## ppa, Inorganic pyrophosphatase, Helicobacter pylori [Q9ZLL5]

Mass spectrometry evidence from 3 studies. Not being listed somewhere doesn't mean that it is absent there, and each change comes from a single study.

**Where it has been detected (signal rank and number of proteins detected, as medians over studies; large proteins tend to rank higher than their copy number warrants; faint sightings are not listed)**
- cultured cells | rank 200 of 1100 (3 studies, 94 to 300)

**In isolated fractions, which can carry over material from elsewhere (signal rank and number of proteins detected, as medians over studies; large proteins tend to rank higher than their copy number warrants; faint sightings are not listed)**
- cultured cells, shaving supernatant | rank 96 of 800 (1 study)

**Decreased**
- trypsin shaving vs no trypsin, 10 min, unfixed cells [shaving supernatant of live Helicobacter pylori strain J99 cells]: 1.8× (n=4)
- trypsin shaving vs no trypsin, 20 min, unfixed cells [shaving supernatant of live Helicobacter pylori strain J99 cells]: 1.8× (n=4)